ssuh2 (Protein SSUH2 homolog) in Danio rerio [Q08C76]

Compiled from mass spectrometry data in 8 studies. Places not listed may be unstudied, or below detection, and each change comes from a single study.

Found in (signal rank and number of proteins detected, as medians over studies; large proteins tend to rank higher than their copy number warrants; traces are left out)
- larval trunk | #670 of 5700 (1 study)
- endothelial cells | #440 of 2000 (1 study)
- embryo | #1100 of 7700 (1 study)
- larva | #520 of 1300 (3 studies, 270 to 740)
- PAC2 cells | #2200 of 6400 (1 study)
- atrium | #3200 of 5300 (1 study)